DBF2 kinase activator protein MOB1 (MOB1) in Saccharomyces cerevisiae

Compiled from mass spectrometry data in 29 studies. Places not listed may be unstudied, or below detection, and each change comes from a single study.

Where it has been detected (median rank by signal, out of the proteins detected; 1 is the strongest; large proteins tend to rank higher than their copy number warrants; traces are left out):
- cultured cells	rank 2100 of 3900 (26 studies, middle half 2000 to 2400)

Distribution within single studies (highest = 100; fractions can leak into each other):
- fractions of cultured cells: 6,000 g pellet 100, 12,000 g pellet 93, 24,000 g pellet 93, 78,000 g pellet 77, down to cytosol 39

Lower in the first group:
- 46 °C for 30 min vs 25 °C, in soluble fraction of Saccharomyces cerevisiae cultures: quantified only in 25 °C (n=3)

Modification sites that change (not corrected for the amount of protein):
- S34 phosphorylation (P40484): rapamycin for 1 h vs untreated, in npr1 deletion cells, in Saccharomyces cerevisiae cells grown in synthetic dextrose complete medium: 1.7x lower (n=3)
- S36 phosphorylation (P40484): rim15 deletion vs wild type, both treated with rapamycin for 1 h, in Saccharomyces cerevisiae cells grown in synthetic dextrose complete medium: 2x higher (n=3)
- S36 phosphorylation (P40484): 8 days of starvation vs exponential growth, both untreated, in Saccharomyces cerevisiae cells grown in SD medium: 4x lower (n=3)
- S36 phosphorylation (P40484): starvation vs exponential growth, in Saccharomyces cerevisiae BY4741 cells: 4.7x lower (n=2)
- S80 phosphorylation (P40484): 8 days of starvation vs exponential growth, both untreated, in Saccharomyces cerevisiae cells grown in SD medium: 2.9x lower (n=3)
- S80 phosphorylation (P40484): nitrogen starvation vs exponential growth, wild type, in Saccharomyces cerevisiae wild-type cells grown in synthetic dextrose complete medium: 1.7x higher (n=6)
- S80 phosphorylation (P40484): starvation vs exponential growth, in Saccharomyces cerevisiae BY4741 cells: 10x lower (n=2)
- T41 phosphorylation (P40484): nitrogen starvation vs exponential growth, wild type, in Saccharomyces cerevisiae wild-type cells grown in synthetic dextrose complete medium: 2.6x lower (n=6)
- T46 phosphorylation (P40484): rapamycin for 1 h vs untreated, in npr1 deletion cells, in Saccharomyces cerevisiae cells grown in synthetic dextrose complete medium: 1.6x higher (n=3)
- T85 phosphorylation (P40484): 8 days of starvation vs exponential growth, both untreated, in Saccharomyces cerevisiae cells grown in SD medium: 5.7x lower (n=3)
- T85 phosphorylation (P40484): nitrogen starvation vs exponential growth, wild type, in Saccharomyces cerevisiae wild-type cells grown in synthetic dextrose complete medium: 2.8x lower (n=6)